SYP122, Syntaxin-122 in Arabidopsis thaliana

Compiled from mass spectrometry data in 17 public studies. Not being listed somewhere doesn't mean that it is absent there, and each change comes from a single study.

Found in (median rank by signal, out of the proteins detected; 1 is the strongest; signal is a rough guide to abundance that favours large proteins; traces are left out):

• leaf trichomes; no. 130 of 940 (1 study)
• whole plant; no. 1700 of 8400 (2 studies, 1200 to 2300)
• shoot; no. 2400 of 5200 (2 studies, 1400 to 3300)
• seedling; no. 2700 of 5700 (4 studies, 2200 to 4100)
• root; no. 2800 of 6200 (4 studies, 460 to 2900)
• mature pollen; no. 2200 of 3700 (1 study)

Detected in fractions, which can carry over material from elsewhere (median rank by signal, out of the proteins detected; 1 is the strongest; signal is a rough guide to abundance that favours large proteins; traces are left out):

• root, plasma membrane; no. 360 of 4800 (1 study)
• cultured cells, clathrin-coated vesicles; no. 560 of 3400 (1 study)

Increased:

• ciaf1-1 mutant vs wild type Col-0, in leaves of mature rosette of Arabidopsis thaliana: 2.1x (n=2)
• pNHP1 line vs wild type, in leaves of 28-day-old Arabidopsis thaliana plants: 5.9x (n=3)
• pNHP2 line vs wild type, in leaves of 28-day-old Arabidopsis thaliana plants: 6.5x (n=3)
• carbon starvation vs control with carbon, in Arabidopsis thaliana Col-0 plants: 2.1x (n=4)
• nitrogen starvation vs control with nitrogen, in Arabidopsis thaliana Col-0 plants: 4.4x (n=4)
• nitrogen starvation vs control with nitrogen, in atg7 knockout, in Arabidopsis thaliana plants: 35x (n=4)

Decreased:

• 10 mM KNO3 vs 1 mM KNO3, in anac mutant, in roots of 11-day-old Arabidopsis thaliana seedlings: 1.7x (n=3)
• 48 h white light vs 0 h (etiolated), in whole seedlings of Arabidopsis thaliana Col-0 grown 3 days in the dark: 2.1x (n=3)
• 72 h white light vs 0 h (etiolated), in whole seedlings of Arabidopsis thaliana Col-0 grown 3 days in the dark: 2x (n=3)
• 96 h white light vs 0 h (etiolated), in whole seedlings of Arabidopsis thaliana Col-0 grown 3 days in the dark: 2.1x (n=3)
• nitrogen starvation vs control with nitrogen, in atg5 knockout, in Arabidopsis thaliana plants: 1.7x (n=4)
• carbon starvation vs control with carbon, in atg8 nine-gene mutant, in Arabidopsis thaliana plants: 3.6x (n=4)

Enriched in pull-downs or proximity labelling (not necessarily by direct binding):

• CASP1-TurboID vs cytosolic TurboID, in streptavidin pull-downs from roots of Arabidopsis thaliana seedlings fed biotin: 13x (n=3)

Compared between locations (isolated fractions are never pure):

• purified trichomes vs trichome-depleted leaf, in Arabidopsis thaliana: quantified only in Purified trichomes (n=4)